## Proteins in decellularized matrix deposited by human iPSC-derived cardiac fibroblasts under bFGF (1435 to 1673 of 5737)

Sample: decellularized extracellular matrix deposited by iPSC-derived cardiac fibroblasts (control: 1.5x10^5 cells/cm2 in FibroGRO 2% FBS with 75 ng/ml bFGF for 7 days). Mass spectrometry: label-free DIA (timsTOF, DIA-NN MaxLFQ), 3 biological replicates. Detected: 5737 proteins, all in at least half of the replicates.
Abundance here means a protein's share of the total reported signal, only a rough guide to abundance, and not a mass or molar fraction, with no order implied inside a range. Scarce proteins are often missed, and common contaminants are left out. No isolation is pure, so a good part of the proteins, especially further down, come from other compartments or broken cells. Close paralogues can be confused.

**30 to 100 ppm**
Gene	Protein	Annotated in
ACACA	Acetyl-CoA carboxylase 1	cytoplasm and cytosol
ACO2	Aconitate hydratase, mitochondrial	mitochondrion
ACOT7	Cytosolic acyl coenzyme A thioester hydrolase	cytoplasm and cytosol
ACP1	Low molecular weight phosphotyrosine protein phosphatase	cytoplasm
ACSL5	Long-chain-fatty-acid--CoA ligase 5	mitochondrion and endoplasmic reticulum
ADNP	Activity-dependent neuroprotector homeobox protein	nucleus and chromosome
AHCY	Adenosylhomocysteinase	cytoplasm and melanosome
AKAP12	A-kinase anchor protein 12	cytoplasm and cell cortex
AKR7A2	Aflatoxin B1 aldehyde reductase member 2	mitochondrion and Golgi
ALDH18A1	Delta-1-pyrroline-5-carboxylate synthase	mitochondrion
ALDH2	Aldehyde dehydrogenase, mitochondrial	mitochondrion
ALDOC	Fructose-bisphosphate aldolase C	
ANXA11	Annexin A11	cytoplasm and melanosome
ANXA7	Annexin A7	
AP2S1	AP-2 complex subunit sigma	cell membrane and membrane
AP3M1	AP-3 complex subunit mu-1	Golgi and cytoplasmic vesicle membrane
APMAP	Adipocyte plasma membrane-associated protein	membrane
ATIC	Bifunctional purine biosynthesis protein ATIC	cytoplasm and cytosol
ATL3	Atlastin-3	endoplasmic reticulum
ATP1A1	Sodium/potassium-transporting ATPase subunit alpha-1	cell membrane and basolateral cell membrane
ATP1B3	Sodium/potassium-transporting ATPase subunit beta-3	apical cell membrane and basolateral cell membrane
ATP5PF	ATP synthase peripheral stalk subunit F6, mitochondrial	mitochondrion
ATP6V1F	V-type proton ATPase subunit F	cytoplasmic vesicle and secretory vesicle
AZGP1	Zinc-alpha-2-glycoprotein	secreted
BACC1	BPTF-associated chromatin complex component 1	nucleus
BAG3	BAG family molecular chaperone regulator 3	nucleus and cytoplasm
BAX	Apoptosis regulator BAX	mitochondrion and cytoplasm
BRK1	Protein BRICK1	cytoplasm and cytoskeleton
BST2	Bone marrow stromal antigen 2	Golgi and cell membrane
CARD19	Caspase recruitment domain-containing protein 19	nucleus and endoplasmic reticulum
CBX3	Chromobox protein homolog 3	nucleus
CCAR2	Cell cycle and apoptosis regulator protein 2	nucleus and cytoplasm
CCNK	Cyclin-K	nucleus
CDC42BPA	Serine/threonine-protein kinase MRCK alpha	cytoplasm and cell projection
CENPV	Centromere protein V	chromosome and centromere
CEP55	Centrosomal protein of 55 kDa	cytoplasm and cytoskeleton
CETN2	Centrin-2	cytoplasm and cytoskeleton
CHMP1B	Charged multivesicular body protein 1b	cytoplasm and cytosol
CHMP4B	Charged multivesicular body protein 4b	cytoplasm and cytosol
CISD1	CDGSH iron-sulfur domain-containing protein 1	mitochondrion
CLIC4	Chloride intracellular channel protein 4	cytoplasm and cytoskeleton
CMAS	N-acylneuraminate cytidylyltransferase	nucleus
CNOT1	CCR4-NOT transcription complex subunit 1	cytoplasm and p-body
CNTNAP1	Contactin-associated protein 1	membrane and cell junction
COX20	Cytochrome c oxidase assembly protein COX20, mitochondrial	mitochondrion
COX5A	Cytochrome c oxidase subunit 5A, mitochondrial	mitochondrion
CRNKL1	Crooked neck-like protein 1	nucleus
CRYZ	Quinone oxidoreductase	cytoplasm
CTDNEP1	CTD nuclear envelope phosphatase 1	endoplasmic reticulum and nucleus
CUL3	Cullin-3	nucleus and Golgi
CUL4B	Cullin-4B	cytoplasm and nucleus
CYC1	Cytochrome c1, heme protein, mitochondrial	mitochondrion
DAP3	Small ribosomal subunit protein mS29	mitochondrion
DCAF13	DDB1- and CUL4-associated factor 13	nucleus and nucleolus
DDX19B	ATP-dependent RNA helicase DDX19B	cytoplasm and nucleus
DKC1	H/ACA ribonucleoprotein complex subunit DKC1	nucleus and nucleolus
DKK1	Dickkopf-related protein 1	secreted
DNAJB6	DnaJ homolog subfamily B member 6	cytoplasm and perinuclear region
DNAJC8	DnaJ homolog subfamily C member 8	nucleus
DNM1L	Dynamin-1-like protein	cytoplasm and cytosol
DOCK7	Dedicator of cytokinesis protein 7	cell projection and axon
DSP	Desmoplakin	cell junction and desmosome
EBP	3-beta-hydroxysteroid-Delta(8),Delta(7)-isomerase	endoplasmic reticulum and nucleus
ECHS1	Enoyl-CoA hydratase, mitochondrial	mitochondrion
EIF3G	Eukaryotic translation initiation factor 3 subunit G	cytoplasm and nucleus
EIF3L	Eukaryotic translation initiation factor 3 subunit L	cytoplasm
ELOVL1	Very long chain fatty acid elongase 1	endoplasmic reticulum
EMC2	ER membrane protein complex subunit 2	endoplasmic reticulum
EMC4	ER membrane protein complex subunit 4	endoplasmic reticulum
EPS8	Epidermal growth factor receptor kinase substrate 8	cytoplasm and cell cortex
EXOC3	Exocyst complex component 3	cytoplasm and perinuclear region
EXOSC1	Exosome complex component CSL4	nucleus and nucleolus
EXOSC10	Exosome complex component 10	cytoplasm and nucleus
EXOSC3	Exosome complex component RRP40	cytoplasm and nucleus
EXOSC5	Exosome complex component RRP46	nucleus and nucleolus
EXOSC7	Exosome complex component RRP42	nucleus and nucleolus
FADS2	Acyl-CoA 6-desaturase	endoplasmic reticulum
FAM120A	Constitutive coactivator of PPAR-gamma-like protein 1	cytoplasm and cell membrane
FBXL18	F-box/LRR-repeat protein 18	
FDPS	Farnesyl pyrophosphate synthase	cytoplasm
FHOD1	FH1/FH2 domain-containing protein 1	cytoplasm and cytoskeleton
FIP1L1	Pre-mRNA 3'-end-processing factor FIP1	nucleus
FUBP3	Far upstream element-binding protein 3	nucleus
GART	Trifunctional purine biosynthetic protein adenosine-3	
GGH	Gamma-glutamyl hydrolase	secreted and extracellular space
GLT8D1	Glycosyltransferase 8 domain-containing protein 1	membrane
GLUD1	Glutamate dehydrogenase 1, mitochondrial	mitochondrion and endoplasmic reticulum
GLYR1	Cytokine-like nuclear factor N-PAC	nucleus and chromosome
GNA11	Guanine nucleotide-binding protein subunit alpha-11	cell membrane and cytoplasm
GNAI3	Guanine nucleotide-binding protein G(i) subunit alpha-3	cytoplasm and cell membrane
GNG2	Guanine nucleotide-binding protein G(I)/G(S)/G(O) subunit gamma-2	cell membrane
GOLGB1	Golgin subfamily B member 1	Golgi
GOLIM4	Golgi integral membrane protein 4	Golgi and endosome membrane
GOLM2	Protein GOLM2	membrane
GPI	Glucose-6-phosphate isomerase	cytoplasm and secreted
GSDMA	Gasdermin-A	cytoplasm and perinuclear region
H2AC20/H2AC18	Histone H2A type 2-C	nucleus and chromosome
HABP2	Factor VII-activating protease	secreted
HADH	Hydroxyacyl-coenzyme A dehydrogenase, mitochondrial	mitochondrion
HNRNPLL	Heterogeneous nuclear ribonucleoprotein L-like	
HPCAL1	Hippocalcin-like protein 1	membrane
HSDL1	Inactive hydroxysteroid dehydrogenase-like protein 1	mitochondrion
HSPH1	Heat shock protein 105 kDa	cytoplasm
IK	Protein Red	nucleus and nucleoplasm
ILVBL	2-hydroxyacyl-CoA lyase 2	endoplasmic reticulum
IMP4	U3 small nucleolar ribonucleoprotein protein IMP4	nucleus and nucleolus
ITGA3	Integrin alpha-3	cell membrane and cell projection
KDELR1	ER lumen protein-retaining receptor 1	Golgi and cytoplasmic vesicle
KDELR3	ER lumen protein-retaining receptor 3	endoplasmic reticulum and Golgi
KHDC4	KH homology domain-containing protein 4	nucleus and cytoplasm
KIF2A	Kinesin-like protein KIF2A	cytoplasm and cytoskeleton
KPNA1	Importin subunit alpha-5	cytoplasm and nucleus
KPNA4	Importin subunit alpha-3	cytoplasm and nucleus
KPNA5/KPNA6/KPNA1	Importin subunit alpha-6	cytoplasm
LAMTOR1	Ragulator complex protein LAMTOR1	lysosome and late endosome membrane
LAMTOR3	Ragulator complex protein LAMTOR3	late endosome membrane
LAS1L	Ribosomal biogenesis protein LAS1L	nucleus and nucleolus
LBR	Delta(14)-sterol reductase LBR	nucleus and endoplasmic reticulum
LLPH	Protein LLP homolog	nucleus and nucleolus
LOX	Protein-lysine 6-oxidase	secreted and extracellular space
MAGT1	Dolichyl-diphosphooligosaccharide--protein glycosyltransferase subunit MAGT1	cell membrane and endoplasmic reticulum
MAN2A1	Alpha-mannosidase 2	Golgi
MAP1S	Microtubule-associated protein 1S	nucleus and cytoplasm
MAT2A	S-adenosylmethionine synthase isoform type-2	
MCM3	DNA replication licensing factor MCM3	nucleus and chromosome
MDC1	Mediator of DNA damage checkpoint protein 1	nucleus and chromosome
METAP1	Methionine aminopeptidase 1	cytoplasm
METAP2	Methionine aminopeptidase 2	cytoplasm
MME	Neprilysin	cell membrane
MPC2	Mitochondrial pyruvate carrier 2	mitochondrion
MRE11	Double-strand break repair protein MRE11	nucleus and chromosome
MRPL33	Large ribosomal subunit protein bL33m	mitochondrion
MRPS18B	Small ribosomal subunit protein mS40	mitochondrion
MRPS34	Small ribosomal subunit protein mS34	mitochondrion
NIP7	60S ribosome subunit biogenesis protein NIP7 homolog	nucleus and nucleolus
NME4	Nucleoside diphosphate kinase, mitochondrial	mitochondrion
NTN4	Netrin-4	secreted and extracellular space
NTPCR	Cancer-related nucleoside-triphosphatase	
NUP188	Nucleoporin NUP188	nucleus and nuclear pore complex
NUP37	Nucleoporin Nup37	chromosome and centromere
NUP50	Nuclear pore complex protein Nup50	nucleus and nuclear pore complex
OCIAD1	OCIA domain-containing protein 1	endosome
OXSR1	Serine/threonine-protein kinase OSR1	cytoplasm
PACS1	Phosphofurin acidic cluster sorting protein 1	Golgi
PAPPA	Pappalysin-1	secreted
PAPSS2	Bifunctional 3'-phosphoadenosine 5'-phosphosulfate synthase 2	
PAWR	PRKC apoptosis WT1 regulator protein	cytoplasm and nucleus
PCYOX1	Prenylcysteine oxidase 1	lysosome
PDHB	Pyruvate dehydrogenase E1 component subunit beta, mitochondrial	mitochondrion
PEX14	Peroxisomal membrane protein PEX14	peroxisome
PIN4	Peptidyl-prolyl cis-trans isomerase NIMA-interacting 4	nucleus and nucleolus
PLAUR	Urokinase plasminogen activator surface receptor	cell membrane and cell projection
PLOD2	Procollagen-lysine,2-oxoglutarate 5-dioxygenase 2	rough endoplasmic reticulum membrane
POGZ	Pogo transposable element with ZNF domain	nucleus and chromosome
POLR1C	DNA-directed RNA polymerases I and III subunit RPAC1	nucleus and nucleolus
POLR2J	DNA-directed RNA polymerase II subunit RPB11-a	nucleus
POLR2L	DNA-directed RNA polymerases I, II, and III subunit RPABC5	nucleus and nucleolus
PPP1R12C	Protein phosphatase 1 regulatory subunit 12C	cytoplasm and cytoskeleton
PPP6R3	Serine/threonine-protein phosphatase 6 regulatory subunit 3	cytoplasm and nucleus
PRDX4	Peroxiredoxin-4	cytoplasm and endoplasmic reticulum
PRKCA	Protein kinase C alpha type	cytoplasm and cell membrane
PSMA1	Proteasome subunit alpha type-1	cytoplasm and nucleus
PSMA5	Proteasome subunit alpha type-5	cytoplasm and nucleus
PSMD9	26S proteasome non-ATPase regulatory subunit 9	
PTDSS1	Phosphatidylserine synthase 1	endoplasmic reticulum
QKI	KH domain-containing RNA-binding protein QKI	nucleus and cytoplasm
RAB5A	Ras-related protein Rab-5A	cell membrane and early endosome membrane
RAB5B	Ras-related protein Rab-5B	cell membrane and early endosome membrane
RAC2	Ras-related C3 botulinum toxin substrate 2	cytoplasm
RANBP2	E3 SUMO-protein ligase RanBP2	nucleus and nuclear pore complex
RBM28	RNA-binding protein 28	nucleus and nucleolus
RBM3	RNA-binding protein 3	nucleus and cytoplasm
RBM34	RNA-binding protein 34	nucleus and nucleolus
RBM4B/RBM4	RNA-binding protein 4B	nucleus and nucleolus
RBMS2	RNA-binding motif, single-stranded-interacting protein 2	nucleus
RFC5	Replication factor C subunit 5	nucleus
RHOG	Rho-related GTP-binding protein RhoG	cell membrane
RIF1	Telomere-associated protein RIF1	nucleus and chromosome
RRP1	Ribosomal RNA processing protein 1 homolog A	nucleus and nucleolus
RRP9	U3 small nucleolar RNA-interacting protein 2	nucleus and nucleolus
RSL24D1	Probable ribosome biogenesis protein RLP24	nucleus and nucleolus
RTCA	RNA 3'-terminal phosphate cyclase	nucleus and nucleoplasm
S100A8	Protein S100-A8	secreted and cytoplasm
SCARB2	Lysosome membrane protein 2	lysosome
SCYL2	SCY1-like protein 2	cytoplasmic vesicle and clathrin-coated vesicle
SEH1L	Nucleoporin SEH1	chromosome and centromere
SEPTIN8	Septin-8	cytoplasm and cytoskeleton
SIPA1L1	Signal-induced proliferation-associated 1-like protein 1	cytoplasm and cytoskeleton
SLC25A4	ADP/ATP translocase 1	mitochondrion and membrane
SMARCA1	SWI/SNF-related matrix-associated actin-dependent regulator of chromatin subfamily A member 1	nucleus and chromosome
SMS	Spermine synthase	
SNRPC	U1 small nuclear ribonucleoprotein C	nucleus
SNX18	Sorting nexin-18	endomembrane system and endosome membrane
SON	Protein SON	nucleus
SQSTM1	Sequestosome-1	cytoplasmic vesicle and autophagosome
SRPK1	SRSF protein kinase 1	cytoplasm and nucleus
SRSF2	Serine/arginine-rich splicing factor 2	nucleus and nucleoplasm
SSRP1	FACT complex subunit SSRP1	nucleus and nucleolus
STAG1	Cohesin subunit SA-1	nucleus and chromosome
STRAP	Serine-threonine kinase receptor-associated protein	cytoplasm and nucleus
STX5	Syntaxin-5	endoplasmic reticulum and Golgi
SYNPO	Synaptopodin	cytoplasm and cytoskeleton
TALDO1	Transaldolase	nucleus and cytoplasm
TARS1	Threonine--tRNA ligase 1, cytoplasmic	cytoplasm
TES	Testin	cytoplasm and cell junction
THOC1	THO complex subunit 1	nucleus and nucleoplasm
THOC2	THO complex subunit 2	nucleus and cytoplasm
THOC3	THO complex subunit 3	nucleus
THRAP3	Thyroid hormone receptor-associated protein 3	nucleus and nucleoplasm
TM9SF2	Transmembrane 9 superfamily member 2	endosome membrane and Golgi
TMEM263	Transmembrane protein 263	membrane
TMX1	Thioredoxin-related transmembrane protein 1	endoplasmic reticulum and mitochondrion
TMX4	Thioredoxin-related transmembrane protein 4	nucleus and endoplasmic reticulum
TOP2A	DNA topoisomerase 2-alpha	cytoplasm and nucleus
TRAPPC5	Trafficking protein particle complex subunit 5	Golgi and endoplasmic reticulum
TUBGCP2	Gamma-tubulin complex component 2	cytoplasm and cytoskeleton
UBE2D3/UBE2D2	Ubiquitin-conjugating enzyme E2 D3	cell membrane and endosome membrane
UBL5	Ubiquitin-like protein 5	cytoplasm and nucleus
UGGT1	UDP-glucose:glycoprotein glucosyltransferase 1	endoplasmic reticulum
UHRF1	E3 ubiquitin-protein ligase UHRF1	nucleus
ULBP3	UL16-binding protein 3	cell membrane
URB1	Nucleolar pre-ribosomal-associated protein 1	nucleus and nucleolus
USO1	General vesicular transport factor p115	cytoplasm and cytosol
USP7	Ubiquitin carboxyl-terminal hydrolase 7	nucleus and cytoplasm
UTP11	Probable U3 small nucleolar RNA-associated protein 11	nucleus and nucleolus
UTP3	Something about silencing protein 10	nucleus and nucleolus
UTP6	U3 small nucleolar RNA-associated protein 6 homolog	nucleus and nucleolus
VAMP3	Vesicle-associated membrane protein 3	early endosome membrane and recycling endosome membrane
VAPB	Vesicle-associated membrane protein-associated protein B/C	endoplasmic reticulum
VKORC1L1	Vitamin K epoxide reductase complex subunit 1-like protein 1	endoplasmic reticulum
VPS45	Vacuolar protein sorting-associated protein 45	Golgi and endosome membrane
VRK1	Serine/threonine-protein kinase VRK1	nucleus and cytoplasm
WFS1	Wolframin	endoplasmic reticulum and cytoplasmic vesicle
WIPF1	WAS/WASL-interacting protein family member 1	cytoplasmic vesicle and cytoplasm
YARS2	Tyrosine--tRNA ligase, mitochondrial	mitochondrion
YIPF5	Protein YIPF5	endoplasmic reticulum and Golgi
YME1L1	ATP-dependent zinc metalloprotease YME1L1	mitochondrion
ZC3H15	Zinc finger CCCH domain-containing protein 15	cytoplasm and nucleus
ZNF207	BUB3-interacting and GLEBS motif-containing protein ZNF207	nucleus and chromosome